## SCO5204, UPF0182 protein SCO5204, Streptomyces coelicolor

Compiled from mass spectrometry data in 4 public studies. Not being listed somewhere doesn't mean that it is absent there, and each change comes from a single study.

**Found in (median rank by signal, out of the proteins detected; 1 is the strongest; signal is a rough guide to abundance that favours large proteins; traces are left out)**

• cultured cells  rank 310 of 1900 (4 studies, 250 to 440)

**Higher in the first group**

• Streptomyces coelicolor colonies grown on SFM agar; strain 8H1B vs wild type: 2.6-fold (n=3)
• Streptomyces coelicolor colonies grown on SFM agar; strain 9H1B vs wild type: 2.6-fold (n=3)
• Streptomyces coelicolor A3(2) scbA deletion strains grown on solid 79NG medium; atrA overexpression vs empty vector, both in scbA deletion strain, 27 h: 2.9-fold (n=3)

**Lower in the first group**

• Streptomyces coelicolor colonies grown on SFM agar; strain 9H1A vs wild type: 1.8-fold (n=3)